# Metabolites in spent culture medium of human BT-474 breast cancer cells after 24 h with DMSO vehicle

This is the RPMI-1640 medium, supplemented with dialyzed fetal bovine serum, collected from BT-474 human breast cancer cells after 24 h of DMSO vehicle treatment and extracted with methanol. Its content reflects the medium formulation, modified by what the cells took up or released over that day.

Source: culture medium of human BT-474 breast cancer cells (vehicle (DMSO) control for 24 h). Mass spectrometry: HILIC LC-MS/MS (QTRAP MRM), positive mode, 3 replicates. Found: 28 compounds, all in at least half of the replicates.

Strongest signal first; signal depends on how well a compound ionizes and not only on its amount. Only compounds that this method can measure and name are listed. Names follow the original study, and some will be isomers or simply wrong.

| rank | molecule |
| --- | --- |
| 1 | Histidine |
| 2 | Methionine |
| 3 | Glutamine |
| 4 | Isoleucine |
| 5 | Tyrosine |
| 6 | Leucine |
| 7 | Alanine |
| 8 | Valine |
| 9 | Lysine |
| 10 | Tryptophan |
| 11 | Pyridoxine |
| 12 | Serine |
| 13 | Ornithine |
| 14 | Threonine |
| 15 | Nicotinamide |
| 16 | Proline |
| 17 | Urea |
| 18 | Asparagine |
| 19 | CAR 2:0 |
| 20 | Biotin |
| 21 | Glycine |
| 22 | Pantothenic acid |
| 23 | Folic acid |
| 24 | Citrulline |
| 25 | Cysteine |
| 26 | Cyanocobalamin |
| 27 | NAD+ |
| 28 | Acetyl-CoA |

Amino acids and vitamins of the medium formulation account for most of the signal, including pyridoxine, nicotinamide, biotin, pantothenic acid, folic acid and cyanocobalamin. Urea, ornithine and citrulline are not standard RPMI components, so they likely derive at least partly from the cells or the serum.